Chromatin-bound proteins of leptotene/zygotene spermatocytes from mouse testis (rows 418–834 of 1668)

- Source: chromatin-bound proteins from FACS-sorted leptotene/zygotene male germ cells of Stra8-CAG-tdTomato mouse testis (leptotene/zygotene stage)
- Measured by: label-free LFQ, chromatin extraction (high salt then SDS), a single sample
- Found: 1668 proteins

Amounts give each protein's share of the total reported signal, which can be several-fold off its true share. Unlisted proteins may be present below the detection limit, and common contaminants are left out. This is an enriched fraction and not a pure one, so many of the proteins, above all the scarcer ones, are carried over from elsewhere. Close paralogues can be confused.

418. Znf638 (Zinc finger protein 638) | 150 ppm
419. Nxf1 (Nuclear RNA export factor 1) | 150 ppm
420. Gnl3 (Guanine nucleotide-binding protein-like 3) | 150 ppm
421. Nxf2 (Tip-associated protein) | 150 ppm
422. Myh10 (Myosin-10) | 150 ppm
423. Bop1 (Ribosome biogenesis protein BOP1) | 150 ppm
424. D1Pas1 (Putative ATP-dependent RNA helicase Pl10) | 150 ppm
425. Erh (Enhancer of rudimentary homolog) | 150 ppm
426. Prdx1 (Peroxiredoxin-1) | 150 ppm
427. Myo1c (Unconventional myosin-Ic) | 150 ppm
428. Pwp2 (Periodic tryptophan protein 2 homolog) | 150 ppm
429. Urb2 (URB2 ribosome biogenesis 2 homolog (S. cerevisiae)) | 150 ppm
430. Eif2s2 (Eukaryotic translation initiation factor 2 subunit 2) | 150 ppm
431. Rpl35a (Large ribosomal subunit protein eL33) | 150 ppm
432. Nup107 (Nuclear pore complex protein Nup107) | 150 ppm
433. Map7d2 (MAP7 domain-containing protein 2) | 140 ppm
434. Chd4 (Chromodomain-helicase-DNA-binding protein 4) | 140 ppm
435. Ctdspl2 (CTD small phosphatase-like protein 2) | 140 ppm
436. Ftsj3 (pre-rRNA 2'-O-ribose RNA methyltransferase FTSJ3) | 140 ppm
437. Suz12 (Polycomb protein Suz12) | 140 ppm
438. Mfap1b/Mfap1a (Microfibrillar-associated protein 1B) | 140 ppm
439. Seh1l (Nucleoporin SEH1) | 140 ppm
440. Sf3a1 (Splicing factor 3A subunit 1) | 140 ppm
441. Orc1 (Origin recognition complex subunit 1) | 140 ppm
442. Mre11 (Double-strand break repair protein MRE11) | 140 ppm
443. Sec61a1/Sec61a2 (Protein transport protein Sec61 subunit alpha isoform 1) | 140 ppm
444. Aqr (RNA helicase aquarius) | 140 ppm
445. Zfr (Zinc finger RNA-binding protein) | 140 ppm
446. Sf3b4 (Splicing factor 3B subunit 4) | 140 ppm
447. Pik3c2a (Phosphatidylinositol 4-phosphate 3-kinase C2 domain-containing subunit alpha) | 140 ppm
448. Eef1g (Elongation factor 1-gamma) | 140 ppm
449. Son (Protein SON) | 140 ppm
450. Rps27 (Small ribosomal subunit protein eS27) | 140 ppm
451. Cct8 (T-complex protein 1 subunit theta) | 140 ppm
452. Ruvbl2 (RuvB-like 2) | 140 ppm
453. Ythdf2 (YTH domain-containing family protein 2) | 140 ppm
454. Chtop (Chromatin target of PRMT1 protein) | 140 ppm
455. Nup214 (Nuclear pore complex protein Nup214) | 140 ppm
456. Cstf1 (Cleavage stimulation factor subunit 1) | 140 ppm
457. Sdad1 (Protein SDA1 homolog) | 140 ppm
458. Emg1 (Ribosomal RNA small subunit methyltransferase NEP1) | 130 ppm
459. Mars1 (Methionine--tRNA ligase, cytoplasmic) | 130 ppm
460. Srsf4 (Serine/arginine-rich splicing factor 4) | 130 ppm
461. Srsf10 (Serine/arginine-rich splicing factor 10) | 130 ppm
462. Gnl2 (Nucleolar GTP-binding protein 2) | 130 ppm
463. Wdr12 (Ribosome biogenesis protein WDR12) | 130 ppm
464. Rps25 (Small ribosomal subunit protein eS25) | 130 ppm
465. Nol11 (Nucleolar protein 11) | 130 ppm
466. Cdkn2aip (CDKN2A-interacting protein) | 130 ppm
467. Mphosph10 (U3 small nucleolar ribonucleoprotein protein MPP10) | 130 ppm
468. Utp6 (U3 small nucleolar RNA-associated protein 6 homolog) | 130 ppm
469. Pqbp1 (Polyglutamine-binding protein 1) | 130 ppm
470. 1700013H16Rik (RIKEN cDNA 1700013H16 gene) | 130 ppm
471. Ap2a2 (AP-2 complex subunit alpha-2) | 130 ppm
472. Nup54 (Nuclear pore complex protein Nup54) | 130 ppm
473. Aimp1 (Aminoacyl tRNA synthase complex-interacting multifunctional protein 1) | 130 ppm
474. Lsm14a (Protein LSM14 homolog A) | 130 ppm
475. Bub3 (Mitotic checkpoint protein BUB3) | 130 ppm
476. Sptbn1 (Spectrin beta chain, non-erythrocytic 1) | 130 ppm
477. Cct2 (T-complex protein 1 subunit beta) | 130 ppm
478. Ddx47 (Probable ATP-dependent RNA helicase DDX47) | 130 ppm
479. Rnf2 (E3 ubiquitin-protein ligase RING2) | 130 ppm
480. Nup37 (Nucleoporin Nup37) | 120 ppm
481. Smc2 (Structural maintenance of chromosomes protein 2) | 120 ppm
482. Taf7l (Transcription initiation factor TFIID subunit 7-like) | 120 ppm
483. Prpsap2 (Phosphoribosyl pyrophosphate synthase-associated protein 2) | 120 ppm
484. Mogs (Mannosyl-oligosaccharide glucosidase) | 120 ppm
485. Cct7 (T-complex protein 1 subunit eta) | 120 ppm
486. Safb2 (Scaffold attachment factor B2) | 120 ppm
487. Rpa2 (Replication protein A 32 kDa subunit) | 120 ppm
488. Hnrnpul2 (Heterogeneous nuclear ribonucleoprotein U-like protein 2) | 120 ppm
489. Api5 (Apoptosis inhibitor 5) | 120 ppm
490. Wdr33 (pre-mRNA 3' end processing protein WDR33) | 120 ppm
491. Ddx52 (Probable ATP-dependent RNA helicase DDX52) | 120 ppm
492. Ddx31 (ATP-dependent DNA helicase DDX31) | 120 ppm
493. Rpl10 (Large ribosomal subunit protein uL16) | 120 ppm
494. Rpl29 (Large ribosomal subunit protein eL29) | 120 ppm
495. Kars1 (Lysine--tRNA ligase) | 120 ppm
496. Sycp1 (Synaptonemal complex protein 1) | 120 ppm
497. Terf1 (Telomeric repeat-binding factor 1) | 120 ppm
498. Trim28 (Transcription intermediary factor 1-beta) | 120 ppm
499. Cep55 (Centrosomal protein of 55 kDa) | 120 ppm
500. Prpf31 (U4/U6 small nuclear ribonucleoprotein Prp31) | 120 ppm
501. Rfc1 (Replication factor C subunit 1) | 120 ppm
502. Tamm41 (Phosphatidate cytidylyltransferase, mitochondrial) | 120 ppm
503. Decr1 (2,4-dienoyl-CoA reductase [(3E)-enoyl-CoA-producing], mitochondrial) | 120 ppm
504. G3bp2 (Ras GTPase-activating protein-binding protein 2) | 120 ppm
505. Vrk1 (Serine/threonine-protein kinase VRK1) | 110 ppm
506. Ddx20 (Probable ATP-dependent RNA helicase DDX20) | 110 ppm
507. Smc5 (Structural maintenance of chromosomes protein 5) | 110 ppm
508. Cherp (Calcium homeostasis endoplasmic reticulum protein) | 110 ppm
509. Cpsf3 (Cleavage and polyadenylation specificity factor subunit 3) | 110 ppm
510. Orc2 (Origin recognition complex subunit 2) | 110 ppm
511. Lars1 (Leucine--tRNA ligase, cytoplasmic) | 110 ppm
512. Rpl35 (Large ribosomal subunit protein uL29) | 110 ppm
513. Thoc1 (THO complex subunit 1) | 110 ppm
514. Smc4 (Structural maintenance of chromosomes protein 4) | 110 ppm
515. Hcfc2 (Host cell factor 2) | 110 ppm
516. Dhx30 (ATP-dependent RNA helicase DHX30) | 110 ppm
517. Phc1 (Polyhomeotic-like protein 1) | 110 ppm
518. Crnkl1 (Crooked neck-like protein 1) | 110 ppm
519. Dnaja2 (DnaJ homolog subfamily A member 2) | 110 ppm
520. Mcm5 (DNA replication licensing factor MCM5) | 110 ppm
521. Kif4 (Chromosome-associated kinesin KIF4) | 110 ppm
522. Dsp (Desmoplakin) | 110 ppm
523. Ubap2l (Ubiquitin-associated protein 2-like) | 110 ppm
524. Tcof1 (Treacle protein) | 110 ppm
525. Scaf11 (SR-related CTD-associated factor 11) | 110 ppm
526. Taf6 (Transcription initiation factor TFIID subunit 6) | 110 ppm
527. Kat7 (Histone acetyltransferase KAT7) | 110 ppm
528. Caprin2 (Caprin-2) | 110 ppm
529. Akap8 (A-kinase anchor protein 8) | 110 ppm
530. Parp12 (Protein mono-ADP-ribosyltransferase PARP12) | 110 ppm
531. Nip7 (60S ribosome subunit biogenesis protein NIP7 homolog) | 110 ppm
532. Nipbl (Nipped-B-like protein) | 110 ppm
533. Nup85 (Nuclear pore complex protein Nup85) | 110 ppm
534. Gemin4 (Gem (Nuclear organelle) associated protein 4) | 110 ppm
535. Cct3 (T-complex protein 1 subunit gamma) | 110 ppm
536. Recql (ATP-dependent DNA helicase Q1) | 110 ppm
537. Rbm3 (RNA-binding protein 3) | 110 ppm
538. Prrc2c (Protein PRRC2C) | 110 ppm
539. Gm14692 (Predicted gene 1140) | 110 ppm
540. Morc2a (ATPase MORC2A) | 110 ppm
541. Ruvbl1 (RuvB-like 1) | 110 ppm
542. Dazap1 (DAZ-associated protein 1) | 110 ppm
543. Pom121 (Nuclear envelope pore membrane protein POM 121) | 110 ppm
544. Pop1 (Processing of precursor 1, ribonuclease P/MRP family, (S. cerevisiae)) | 110 ppm
545. Nup88 (Nuclear pore complex protein Nup88) | 110 ppm
546. Eed (Polycomb protein EED) | 100 ppm
547. Gm21992 (RNA-binding protein 14) | 100 ppm
548. Wdhd1 (WD repeat and HMG-box DNA-binding protein 1) | 100 ppm
549. Dnajc13 (DnaJ heat shock protein family (Hsp40) member C13) | 100 ppm
550. Snrpa (U1 small nuclear ribonucleoprotein A) | 100 ppm
551. Vcp (Transitional endoplasmic reticulum ATPase) | 100 ppm
552. Mbnl3 (Muscleblind-like protein 3) | 100 ppm
553. Kdm5a (Lysine-specific demethylase 5A) | 100 ppm
554. Nol8 (Nucleolar protein 8) | 100 ppm
555. Noc4l (Nucleolar complex protein 4 homolog) | 100 ppm
556. Terf2 (Telomeric repeat-binding factor 2) | 100 ppm
557. Nol6 (Nucleolar protein 6) | 100 ppm
558. Taf9b (Transcription initiation factor TFIID subunit 9B) | 100 ppm
559. Tpr (Nucleoprotein TPR) | 100 ppm
560. Xlr4a (X-linked lymphocyte-regulated 4A) | 100 ppm
561. Cdc73 (Parafibromin) | 100 ppm
562. Psmb6 (Proteasome subunit beta type-6) | 100 ppm
563. Xpo1 (Exportin-1) | 100 ppm
564. Aatf (Protein AATF) | 100 ppm
565. Mphosph8 (M-phase phosphoprotein 8) | 99 ppm
566. Srrm2 (Serine/arginine repetitive matrix protein 2) | 99 ppm
567. Ddost (Dolichyl-diphosphooligosaccharide--protein glycosyltransferase 48 kDa subunit) | 99 ppm
568. Akap9 (A-kinase anchor protein 9) | 99 ppm
569. Prpf38a (Pre-mRNA-splicing factor 38A) | 99 ppm
570. Stau1 (Double-stranded RNA-binding protein Staufen homolog 1) | 98 ppm
571. Cep72 (Centrosomal protein of 72 kDa) | 98 ppm
572. Utp3 (Something about silencing protein 10) | 98 ppm
573. Nup50 (Nuclear pore complex protein Nup50) | 97 ppm
574. Esf1 (ESF1 homolog) | 96 ppm
575. Tcp1 (T-complex protein 1 subunit alpha) | 96 ppm
576. Abcf2 (ATP-binding cassette sub-family F member 2) | 96 ppm
577. Znf207 (BUB3-interacting and GLEBS motif-containing protein ZNF207) | 96 ppm
578. Zc3h18 (Zinc finger CCCH domain-containing protein 18) | 96 ppm
579. Nup58 (Nucleoporin p58/p45) | 96 ppm
580. Ncbp1 (Nuclear cap-binding protein subunit 1) | 96 ppm
581. Actl6a (Actin-like protein 6A) | 95 ppm
582. Polr2b (DNA-directed RNA polymerase II subunit RPB2) | 95 ppm
583. Phb2 (Prohibitin-2) | 95 ppm
584. Rpl27 (Large ribosomal subunit protein eL27) | 94 ppm
585. Nsun2 (RNA cytosine C(5)-methyltransferase NSUN2) | 94 ppm
586. Atr (Serine/threonine-protein kinase ATR) | 94 ppm
587. Ywhae (14-3-3 protein epsilon) | 94 ppm
588. Hnrnpul1 (Heterogeneous nuclear ribonucleoprotein U-like protein 1) | 93 ppm
589. Clint1 (Clathrin interactor 1) | 93 ppm
590. Cnot1 (CCR4-NOT transcription complex subunit 1) | 93 ppm
591. Wtap (Pre-mRNA-splicing regulator WTAP) | 93 ppm
592. Ddx51 (ATP-dependent RNA helicase DDX51) | 92 ppm
593. Hcfc1 (Host cell factor 1) | 92 ppm
594. Exosc8 (Exosome complex component RRP43) | 92 ppm
595. Srpk1 (SRSF protein kinase 1) | 92 ppm
596. Stt3b (Dolichyl-diphosphooligosaccharide--protein glycosyltransferase subunit STT3B) | 91 ppm
597. Pwwp3a (PWWP domain-containing DNA repair factor 3A) | 91 ppm
598. Cep170 (Centrosomal protein of 170 kDa) | 91 ppm
599. Myo5a (Unconventional myosin-Va) | 91 ppm
600. Rbpj (Recombining binding protein suppressor of hairless) | 90 ppm
601. Iars1 (Isoleucine--tRNA ligase, cytoplasmic) | 90 ppm
602. Uhrf1 (E3 ubiquitin-protein ligase UHRF1) | 89 ppm
603. Tex10 (Testis-expressed protein 10) | 89 ppm
604. Luc7l2 (Putative RNA-binding protein Luc7-like 2) | 89 ppm
605. Nbn (Nibrin) | 89 ppm
606. Ppp2r1a (Serine/threonine-protein phosphatase 2A 65 kDa regulatory subunit A alpha isoform) | 88 ppm
607. Hdac6 (Protein deacetylase HDAC6) | 88 ppm
608. Taf5 (Transcription initiation factor TFIID subunit 5) | 88 ppm
609. Atf7ip2 (Activating transcription factor 7-interacting protein 2) | 88 ppm
610. Nup35 (Nucleoporin NUP35) | 88 ppm
611. Abcf1 (ATP-binding cassette sub-family F member 1) | 88 ppm
612. Farsa (Phenylalanine--tRNA ligase alpha subunit) | 87 ppm
613. Smndc1 (Survival of motor neuron-related-splicing factor 30) | 87 ppm
614. Lmnb2 (Lamin-B2) | 86 ppm
615. Pdk3 ([Pyruvate dehydrogenase (acetyl-transferring)] kinase isozyme 3, mitochondrial) | 86 ppm
616. Pcbp1 (Poly(rC)-binding protein 1) | 86 ppm
617. Zc3h11a (Zinc finger CCCH domain-containing protein 11A) | 86 ppm
618. Polr2a (DNA-directed RNA polymerase II subunit RPB1) | 86 ppm
619. Mrto4 (mRNA turnover protein 4 homolog) | 86 ppm
620. Taf4b (Transcription initiation factor TFIID subunit 4B) | 85 ppm
621. Fn1 (Fibronectin) | 85 ppm
622. Neurl4 (Neuralized-like protein 4) | 85 ppm
623. Nup188 (Nucleoporin NUP188) | 85 ppm
624. Rbm46 (Probable RNA-binding protein 46) | 84 ppm
625. Riox2 (Ribosomal oxygenase 2) | 84 ppm
626. Map4 (Microtubule-associated protein 4) | 84 ppm
627. Rif1 (Telomere-associated protein RIF1) | 84 ppm
628. Ppp1r12a (Protein phosphatase 1 regulatory subunit 12A) | 84 ppm
629. Rasa2 (Ras GTPase-activating protein 2) | 84 ppm
630. Sympk (Symplekin) | 84 ppm
631. Eif4a2 (Eukaryotic initiation factor 4A-II) | 84 ppm
632. Cdk2 (Cyclin-dependent kinase 2) | 83 ppm
633. Snrpg (Small nuclear ribonucleoprotein G) | 83 ppm
634. Rftn1 (Raftlin) | 82 ppm
635. Mcm6 (DNA replication licensing factor MCM6) | 82 ppm
636. Cyc1 (Cytochrome c1, heme protein, mitochondrial) | 82 ppm
637. Cdk12 (Cyclin-dependent kinase 12) | 82 ppm
638. Taf2 (Transcription initiation factor TFIID subunit 2) | 81 ppm
639. Nrf1 (Nuclear respiratory factor 1) | 81 ppm
640. Ercc2 (General transcription and DNA repair factor IIH helicase subunit XPD) | 80 ppm
641. Nol9 (Polynucleotide 5'-hydroxyl-kinase NOL9) | 79 ppm
642. Hnrnpll (Heterogeneous nuclear ribonucleoprotein L-like) | 79 ppm
643. Rbm7 (RNA-binding protein 7) | 79 ppm
644. Bud13 (BUD13 homolog) | 79 ppm
645. Rpl37a (Large ribosomal subunit protein eL43) | 79 ppm
646. Rfc5 (Replication factor C subunit 5) | 79 ppm
647. Taok1 (Serine/threonine-protein kinase TAO1) | 78 ppm
648. Dcaf13 (DDB1- and CUL4-associated factor 13) | 78 ppm
649. Coil (Coilin) | 78 ppm
650. Kif2c (Kinesin-like protein KIF2C) | 78 ppm
651. Nlrp4c (NACHT, LRR and PYD domains-containing protein 4C) | 78 ppm
652. Mycbp2 (E3 ubiquitin-protein ligase MYCBP2) | 78 ppm
653. Clasp2 (CLIP-associating protein 2) | 78 ppm
654. Apex1 (DNA repair nuclease/redox regulator APEX1) | 78 ppm
655. Gm8334 | 77 ppm
656. Larp4 (La-related protein 4) | 77 ppm
657. Vdac3 (Non-selective voltage-gated ion channel VDAC3) | 77 ppm
658. Tp53bp1 (TP53-binding protein 1) | 76 ppm
659. Rad50 (DNA repair protein RAD50) | 76 ppm
660. Dnajb6 (DnaJ homolog subfamily B member 6) | 76 ppm
661. Trim41 (E3 ubiquitin-protein ligase TRIM41) | 76 ppm
662. Ylpm1 (YLP motif-containing protein 1) | 76 ppm
663. Rbm27 (RNA-binding protein 27) | 75 ppm
664. Rpp30 (Ribonuclease P protein subunit p30) | 75 ppm
665. Adnp (Activity-dependent neuroprotector homeobox protein) | 75 ppm
666. Stag3 (Cohesin subunit SA-3) | 75 ppm
667. Thoc3 (THO complex subunit 3) | 75 ppm
668. Rack1 (Small ribosomal subunit protein RACK1) | 75 ppm
669. Pnkp (Bifunctional polynucleotide phosphatase/kinase) | 75 ppm
670. Rbm6 (RNA binding motif protein 6) | 74 ppm
671. Brd3 (Bromodomain-containing protein 3) | 74 ppm
672. Smarca4 (SWI/SNF-related matrix-associated actin-dependent regulator of chromatin subfamily A member 4) | 74 ppm
673. Virma (Protein virilizer homolog) | 74 ppm
674. Setdb1 (Histone-lysine N-methyltransferase SETDB1) | 74 ppm
675. Mcm7 (DNA replication licensing factor MCM7) | 74 ppm
676. Cwc15 (Spliceosome-associated protein CWC15 homolog) | 74 ppm
677. Jup (Junction plakoglobin) | 74 ppm
678. Pds5a (Sister chromatid cohesion protein PDS5 homolog A) | 73 ppm
679. Rbm19 (Probable RNA-binding protein 19) | 73 ppm
680. Tfip11 (Tuftelin-interacting protein 11) | 73 ppm
681. Exosc4 (Exosome complex component RRP41) | 73 ppm
682. Tubb5 (Tubulin beta-5 chain) | 73 ppm
683. Flot2 (Flotillin-2) | 73 ppm
684. Ppih (Peptidyl-prolyl cis-trans isomerase H) | 72 ppm
685. Rpf2 (Ribosome production factor 2 homolog) | 72 ppm
686. Kdm2a (Lysine-specific demethylase 2A) | 72 ppm
687. Mta2 (Metastasis-associated protein MTA2) | 72 ppm
688. Stt3a (Dolichyl-diphosphooligosaccharide--protein glycosyltransferase subunit STT3A) | 72 ppm
689. Ckap2 (Cytoskeleton-associated protein 2) | 72 ppm
690. Cep131 (Centrosomal protein of 131 kDa) | 72 ppm
691. Cct6a (T-complex protein 1 subunit zeta) | 72 ppm
692. Ccp110 (Centriolar coiled-coil protein of 110 kDa) | 72 ppm
693. Reps1 (RalBP1-associated Eps domain-containing protein 1) | 71 ppm
694. Atp5f1a (ATP synthase F(1) complex subunit alpha, mitochondrial) | 71 ppm
695. Lsm14b (Protein LSM14 homolog B) | 71 ppm
696. Utp14a (U3 small nucleolar RNA-associated protein 14 homolog A) | 71 ppm
697. Ddx54 (ATP-dependent RNA helicase DDX54) | 71 ppm
698. Rpl30 (Large ribosomal subunit protein eL30) | 71 ppm
699. Cad (Multifunctional protein CAD) | 70 ppm
700. Erlin2 (Erlin-2) | 70 ppm
701. Kifc5b (Kinesin-like protein) | 70 ppm
702. Kri1 (Protein KRI1 homolog) | 69 ppm
703. Urb1 (Nucleolar pre-ribosomal-associated protein 1) | 69 ppm
704. Vdac2 (Non-selective voltage-gated ion channel VDAC2) | 69 ppm
705. Sltm (SAFB-like transcription modulator) | 68 ppm
706. Ddx56 (Probable ATP-dependent RNA helicase DDX56) | 68 ppm
707. Glg1 (Golgi apparatus protein 1) | 68 ppm
708. Chchd3 (MICOS complex subunit Mic19) | 68 ppm
709. Rfc3 (Replication factor C subunit 3) | 68 ppm
710. Tasor2 (Protein TASOR 2) | 68 ppm
711. Meiosin (Meiosis initiator protein) | 67 ppm
712. Snrpa1 (U2 small nuclear ribonucleoprotein A') | 67 ppm
713. Kif20b (Kinesin-like protein KIF20B) | 66 ppm
714. Cpsf2 (Cleavage and polyadenylation specificity factor subunit 2) | 66 ppm
715. Elp1 (Elongator complex protein 1) | 66 ppm
716. Snrpc (U1 small nuclear ribonucleoprotein C) | 66 ppm
717. Sec13 (Protein SEC13 homolog) | 65 ppm
718. Plcb3 (1-phosphatidylinositol 4,5-bisphosphate phosphodiesterase beta-3) | 65 ppm
719. Rdx (Radixin) | 65 ppm
720. Tbl2 (Transducin beta-like protein 2) | 65 ppm
721. Rfc4 (Replication factor C subunit 4) | 64 ppm
722. Ahctf1 (Protein ELYS) | 64 ppm
723. Ccar2 (Cell cycle and apoptosis regulator protein 2) | 64 ppm
724. Ctr9 (RNA polymerase-associated protein CTR9 homolog) | 64 ppm
725. Bmp2k (BMP-2-inducible protein kinase) | 64 ppm
726. Phb1 (Prohibitin 1) | 64 ppm
727. Polr2c (DNA-directed RNA polymerase II subunit RPB3) | 63 ppm
728. Snrpb2 (U2 small nuclear ribonucleoprotein B'') | 63 ppm
729. Rad18 (E3 ubiquitin-protein ligase RAD18) | 63 ppm
730. Cul9 (Cullin-9) | 63 ppm
731. Orc3 (Origin recognition complex subunit 3) | 63 ppm
732. Gtf2h2 (General transcription factor IIH subunit 2) | 62 ppm
733. Btaf1 (B-TFIID TATA-box binding protein associated factor 1) | 62 ppm
734. Hsd17b4 (Peroxisomal multifunctional enzyme type 2) | 61 ppm
735. Wdr75 (WD repeat-containing protein 75) | 61 ppm
736. Rbbp6 (E3 ubiquitin-protein ligase RBBP6) | 61 ppm
737. Dhx8 (ATP-dependent RNA helicase DHX8) | 61 ppm
738. Rpl19 (Large ribosomal subunit protein eL19) | 61 ppm
739. Magoh/Magohb (Protein mago nashi homolog) | 60 ppm
740. Sp1 (Transcription factor Sp1) | 60 ppm
741. Dip2b (Disco-interacting protein 2 homolog B) | 60 ppm
742. Mad2l1 (Mitotic spindle assembly checkpoint protein MAD2A) | 60 ppm
743. Smc6 (Structural maintenance of chromosomes protein 6) | 59 ppm
744. Igf2bp3 (Insulin-like growth factor 2 mRNA-binding protein 3) | 59 ppm
745. Imp3 (U3 small nucleolar ribonucleoprotein protein IMP3) | 59 ppm
746. Cd2bp2 (CD2 antigen cytoplasmic tail-binding protein 2) | 59 ppm
747. Myh9 (Myosin-9) | 59 ppm
748. Boll (Protein boule-like) | 58 ppm
749. Senp7 (Sentrin-specific protease 7) | 58 ppm
750. Cdk7 (Cyclin-dependent kinase 7) | 58 ppm
751. Zc3h13 (Zinc finger CCCH domain-containing protein 13) | 58 ppm
752. Nup62 (Nuclear pore glycoprotein p62) | 57 ppm
753. Taf15 (TAF15 RNA polymerase II, TATA box binding protein (TBP)-associated factor) | 57 ppm
754. Pura (Transcriptional activator protein Pur-alpha) | 57 ppm
755. Upf1 (Regulator of nonsense transcripts 1) | 57 ppm
756. Supt5h (Transcription elongation factor SPT5) | 57 ppm
757. Rrp7a (Ribosomal RNA-processing protein 7 homolog A) | 57 ppm
758. Ercc3 (General transcription and DNA repair factor IIH helicase/translocase subunit XPB) | 57 ppm
759. Vrk3 (Serine/threonine-protein kinase VRK3) | 57 ppm
760. Exosc7 (Exosome complex exonuclease RRP42) | 57 ppm
761. Exosc6 (Exosome complex component MTR3) | 57 ppm
762. Sp2 (Transcription factor Sp2) | 57 ppm
763. Eif3i (Eukaryotic translation initiation factor 3 subunit I) | 56 ppm
764. Smc1a (Structural maintenance of chromosomes protein 1A) | 56 ppm
765. Celf1 (CUGBP Elav-like family member 1) | 56 ppm
766. Prmt5 (Protein arginine N-methyltransferase 5) | 56 ppm
767. Spice1 (Spindle and centriole-associated protein 1) | 56 ppm
768. Tial1 (Nucleolysin TIAR) | 56 ppm
769. Hspa14 (Heat shock 70 kDa protein 14) | 56 ppm
770. Dhx37 (DEAH (Asp-Glu-Ala-His) box polypeptide 37) | 56 ppm
771. Rbm22 (Pre-mRNA-splicing factor RBM22) | 56 ppm
772. Wdr82 (WD repeat-containing protein 82) | 56 ppm
773. Nfyc (Nuclear transcription factor Y subunit gamma) | 56 ppm
774. Ppp1cc (Serine/threonine-protein phosphatase PP1-gamma catalytic subunit) | 56 ppm
775. Scaf4 (SR-related and CTD-associated factor 4) | 55 ppm
776. Cnot11 (CCR4-NOT transcription complex subunit 11) | 55 ppm
777. Pabpc4 (Polyadenylate-binding protein) | 55 ppm
778. Luc7l (Putative RNA-binding protein Luc7-like 1) | 54 ppm
779. Mtdh (Protein LYRIC) | 54 ppm
780. Tasor (Protein TASOR) | 54 ppm
781. Gtf2b (Transcription initiation factor IIB) | 54 ppm
782. Kash5 (Protein KASH5) | 54 ppm
783. Dmap1 (DNA methyltransferase 1-associated protein 1) | 54 ppm
784. Fam98a (Protein FAM98A) | 54 ppm
785. Wiz (Protein Wiz) | 54 ppm
786. Copb2 (Coatomer subunit beta') | 53 ppm
787. Eif2a (Eukaryotic translation initiation factor 2A) | 53 ppm
788. Wdr90 (WD repeat-containing protein 90) | 53 ppm
789. Arglu1 (Arginine and glutamate-rich protein 1) | 53 ppm
790. Ezh1 (Histone-lysine N-methyltransferase EZH1) | 53 ppm
791. Cstf3 (Cleavage stimulation factor subunit 3) | 53 ppm
792. Tpp2 (Tripeptidyl-peptidase 2) | 52 ppm
793. Adarb1 (Double-stranded RNA-specific editase 1) | 52 ppm
794. Snrpe (Small nuclear ribonucleoprotein E) | 52 ppm
795. FAM120A (Constitutive coactivator of PPAR-gamma-like protein 1) | 52 ppm
796. Cbx1 (Chromobox protein homolog 1) | 52 ppm
797. Noc2l (Nucleolar complex protein 2 homolog) | 52 ppm
798. Exosc1 (Exosome complex component CSL4) | 52 ppm
799. Yy1 (Transcriptional repressor protein YY1) | 52 ppm
800. Ap2s1 (AP-2 complex subunit sigma) | 52 ppm
801. Ppp1cb (Serine/threonine-protein phosphatase PP1-beta catalytic subunit) | 52 ppm
802. Cpsf4 (Cleavage and polyadenylation specificity factor subunit 4) | 51 ppm
803. Cep120 (Centrosomal protein of 120 kDa) | 51 ppm
804. Puf60 (Poly(U)-binding-splicing factor PUF60) | 51 ppm
805. Tox4 (TOX high mobility group box family member 4) | 51 ppm
806. Atad3a (ATPase family AAA domain-containing protein 3A) | 51 ppm
807. Tbp/Tbpl2 (TATA-box-binding protein) | 51 ppm
808. Tjp1 (Tight junction protein 1) | 51 ppm
809. Cenpu (Centromere protein U) | 51 ppm
810. Zc3hc1 (Zinc finger C3HC-type protein 1) | 51 ppm
811. Sumo1 (Small ubiquitin-related modifier 1) | 50 ppm
812. Eif3b (Eukaryotic translation initiation factor 3 subunit B) | 50 ppm
813. Copg2 (Coatomer subunit gamma-2) | 50 ppm
814. Xrcc5 (X-ray repair cross-complementing protein 5) | 50 ppm
815. Pgam5 (Serine/threonine-protein phosphatase PGAM5, mitochondrial) | 50 ppm
816. Hdac2 (Histone deacetylase 2) | 50 ppm
817. Dnaja1 (DnaJ homolog subfamily A member 1) | 50 ppm
818. Prc1 (Protein regulator of cytokinesis 1) | 50 ppm
819. Kmt2b (Histone-lysine N-methyltransferase 2B) | 49 ppm
820. Prpf38b (Pre-mRNA-splicing factor 38B) | 49 ppm
821. Cdc40 (Pre-mRNA-processing factor 17) | 48 ppm
822. 8030474K03Rik (RIKEN cDNA 8030474K03 gene) | 48 ppm
823. Luc7l3 (Luc7-like protein 3) | 48 ppm
824. Topbp1 (DNA topoisomerase 2-binding protein 1) | 48 ppm
825. Snrnp27 (U4/U6.U5 small nuclear ribonucleoprotein 27 kDa protein) | 48 ppm
826. Ppwd1 (Peptidylprolyl isomerase domain and WD repeat-containing protein 1) | 48 ppm
827. Vars1 (Valine--tRNA ligase) | 48 ppm
828. Tut4 (Terminal uridylyltransferase 4) | 48 ppm
829. Zfp384 (Zinc finger protein 384) | 48 ppm
830. Cfap20 (Cilia- and flagella-associated protein 20) | 48 ppm
831. Herc2 (E3 ubiquitin-protein ligase HERC2) | 48 ppm
832. Epb41l2 (Band 4.1-like protein 2) | 48 ppm
833. Khdrbs3 (KH domain-containing, RNA-binding, signal transduction-associated protein 3) | 47 ppm
834. Orc5 (Origin recognition complex subunit 5) | 47 ppm